## YKL100C Probable intramembrane protease YKL100C in Saccharomyces cerevisiae

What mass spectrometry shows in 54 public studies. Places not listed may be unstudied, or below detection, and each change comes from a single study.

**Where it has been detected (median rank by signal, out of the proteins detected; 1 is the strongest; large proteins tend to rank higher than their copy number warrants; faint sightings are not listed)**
  colonies — #1300 of 2500 (1 study)
  cultured cells — #1600 of 3600 (43 studies, middle half 1300 to 2100)
  meiotic cells — #1700 of 2600 (1 study)

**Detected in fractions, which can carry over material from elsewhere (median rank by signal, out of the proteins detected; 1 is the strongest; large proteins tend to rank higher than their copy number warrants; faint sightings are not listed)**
  cultured cells, ER membranes, Elo3 immunoisolation — #190 of 2100 (1 study)
  cultured cells, vacuolar membrane — #310 of 2600 (1 study)
  cultured cells, 6,000 g pellet — #400 of 4000 (1 study)
  cultured cells, vacuoles — #290 of 2000 (1 study)
  cultured cells, nucleus — #450 of 3400 (1 study)
  cultured cells, ER membranes, Rtn1 immunoisolation — #470 of 2300 (1 study)
  cultured cells, mitochondria — #700 of 2800 (2 studies, 550 to 840)
  cultured cells, 3,000 g pellet — #890 of 3900 (1 study)

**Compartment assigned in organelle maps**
  nuclear envelope (UniProt gives membrane and endoplasmic reticulum) — yeast cells

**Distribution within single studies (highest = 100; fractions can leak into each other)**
  fractions of cultured cells: ER membranes, Rtn1 immunoisolation 100, carbonate-washed membranes 68, crude membranes 30, whole 17
  fractions of cultured cells: 6,000 g pellet 100, 3,000 g pellet 47, 1,000 g pellet 28, 12,000 g pellet 21, down to 24,000 g pellet 1

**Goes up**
  wild-type Saccharomyces cerevisiae cells grown in SCD medium | tunicamycin (4 h) vs untreated | 1.8x (n=4)
  wild-type Saccharomyces cerevisiae cells grown in SCD medium | tunicamycin (4 h) vs untreated, in rpn4 deletion cells | 2.4x (n=4)
  Saccharomyces cerevisiae BY4741 cells | 2 h glycerol at 37°C vs glucose, wild type | 2.2x (n=4)
  whole-cell homogenate of Saccharomyces cerevisiae (strain SSY122) cells grown in SCD medium | 8 mM DTT (2 h) vs untreated | 2.2x (n=3)
  Saccharomyces cerevisiae cells | ethanol vs glucose as carbon source, wild type | 1.6x (n=4)
  whole cells of Saccharomyces cerevisiae strain BY4741 | oleate vs glucose as carbon source | 1.8x (n=4)

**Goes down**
  Saccharomyces cerevisiae cells | Hsf1 depletion with Msn2/Msn4 deletion vs wild type, at 37 °C for 60 min | 1.8x (n=3)
  Saccharomyces cerevisiae anchor-away strain cells | Hsf1 depletion with Msn2/Msn4 deletion vs control strain, at 37 °C for 30 min | 2.1x (n=3)
  Saccharomyces cerevisiae anchor-away strain cells | Hsf1 depletion with Msn2/Msn4 deletion vs control strain, at 42 °C for 30 min | 1.5x (n=3)
  Saccharomyces cerevisiae cells | UPF3 deletion vs wild type | 1.6x (n=4)
  Saccharomyces cerevisiae W303-derived yeast cells | atg13 deletion vs wild type, both under nitrogen starvation | 4.5x (n=3)
  Saccharomyces cerevisiae W303-derived yeast cells | atg13 pho81 double deletion vs wild type, both under nitrogen starvation | 2.8x (n=3)

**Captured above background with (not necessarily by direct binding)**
  anti-ALFA pull-downs from Saccharomyces cerevisiae cells | ALFA-tagged Lcb1 pull-down vs untagged control pull-down | 5.1x (n=3)
  anti-ALFA pull-downs from Saccharomyces cerevisiae cells | ALFA-tagged Lcb1 lacking transmembrane helix 1 pull-down vs untagged control pull-down | 7x (n=3)
  streptavidin pull-downs of biotinylated proteins from isolated mitochondria of Saccharomyces cerevisiae | intermembrane space APEX vs no APEX, wild type | quantified only in WT IMS-APEX (n=4)

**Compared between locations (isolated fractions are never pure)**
  Saccharomyces cerevisiae cells expressing Elo3 bait grown in SCD complete medium | Elo3-isolated ER membranes vs whole cell lysate | 21x higher (n=3)
  Saccharomyces cerevisiae cells expressing Rtn1 bait grown in SCD complete medium | Rtn1-isolated ER membranes vs whole cell lysate | 9.4x higher (n=3)